Fbrs (Probable fibrosin-1) in Mus musculus [Q8R089]

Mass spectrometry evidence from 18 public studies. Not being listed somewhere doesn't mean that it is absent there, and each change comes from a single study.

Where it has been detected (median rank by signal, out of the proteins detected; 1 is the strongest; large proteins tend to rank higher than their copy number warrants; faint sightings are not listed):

gonadal white adipocytes: rank 1500 of 7600 (1 study)
mast cells: rank 4000 of 6600 (1 study)
round spermatids: rank 4500 of 7000 (1 study)
CD4+ T cells: rank 4800 of 7500 (2 studies, 4400 to 5200)
CD8+ T cells: rank 4800 of 7100 (3 studies, 3600 to 5100)
Th2 cells: rank 4900 of 7100 (1 study)

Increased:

primary B cells from mouse lymph nodes | activated vs naive | 2.3x (n=3)
B cells purified from lymph nodes of adult C57BL/6 mice | anti-CD40 + IL-4 (40 h) vs naive | 1.8x (n=3)
B cells purified from lymph nodes of adult C57BL/6 mice | anti-IgM + anti-CD40 + IL-4 (40 h) vs naive | 1.6x (n=3)
B cells purified from lymph nodes of adult C57BL/6 mice | anti-IgM + IL-4 (40 h) vs naive | 3.4x (n=3)
liver of mice | CDAHFD vs regular chow | quantified only in CDAHFD (n=6)
RAW264.7-Dox-Cas9 mouse macrophage cells with Cas9 induced by doxycycline | Psmb7 knockout vs ROSA control knockout, both stimulated with LPS | 1.6x (n=3)
sorted male germ cells from mouse testis | zygotene vs leptotene spermatocytes | 3.4x (n=3)
sorted male germ cells from mouse testis | early pachytene vs zygotene spermatocytes | 2.4x (n=3)

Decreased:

tibial bone marrow of adult male C57BL/6JCrl mice | adenine-induced chronic kidney disease vs control diet, both vehicle-treated | 1.5x (n=5)
membrane fraction of bone marrow cells from INR leukemic mice co-cultured with bone marrow endothelial cells | Compound 27 Elovl1 inhibitor (7 days) vs vehicle | 2x (n=3)
in vitro activated cytotoxic T lymphocytes from mouse, maintained in IL-2 | cycloheximide vs none, during 4.5 h anti-CD3 restimulation, Usp30 knockout | 1.5x (n=4)
mouse Hepa1-6 hepatoma cells | 6-AN/Cys@ZIF-8 (24 h) vs untreated | 1.7x (n=4)
cultured primary mouse mast cells | IL-4 vs untreated | 1.6x (n=4)
cultured primary mouse mast cells | IgE and IL-4 vs untreated | 2.3x (n=4)
cultured primary mouse mast cells | IgE and IL-33 vs untreated | 1.6x (n=4)
cultured primary mouse mast cells | IL-4 and IL-33 vs untreated | 2.7x (n=4)
cultured primary mouse mast cells | IgE, IL-4 and IL-33 vs untreated | 3.5x (n=4)

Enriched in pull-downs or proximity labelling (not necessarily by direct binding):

immunoprecipitates from liver nuclear extracts of mice | anti-PER2 immunoprecipitation vs IgG control, wild-type extract | quantified only in PER2 IP wild-type (n=2)

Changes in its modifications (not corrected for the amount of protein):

T434 phosphorylation (Q8R089): mouse 3T3-L1 adipocytes differentiated in culture | dexamethasone vs untreated, both insulin-stimulated | 1.5x higher (n=4)
T434 phosphorylation (Q8R089): mouse 3T3-L1 adipocytes differentiated in culture | dexamethasone vs untreated, both unstimulated | 1.5x higher (n=4)